## Bos taurus TARS2 – Probable threonine--tRNA ligase, cytoplasmic

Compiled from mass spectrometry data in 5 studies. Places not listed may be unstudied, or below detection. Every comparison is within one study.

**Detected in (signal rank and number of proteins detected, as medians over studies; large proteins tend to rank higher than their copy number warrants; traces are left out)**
* sperm | rank 1200 of 2500 (1 study)
* granulosa cells | rank 1600 of 4100 (1 study)
* rumen epithelium | rank 1600 of 3000 (1 study)
* myoblasts | rank 2600 of 4800 (1 study)

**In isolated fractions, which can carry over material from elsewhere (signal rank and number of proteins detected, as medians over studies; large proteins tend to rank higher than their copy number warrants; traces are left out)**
* heart, mitochondria | rank 830 of 3500 (1 study)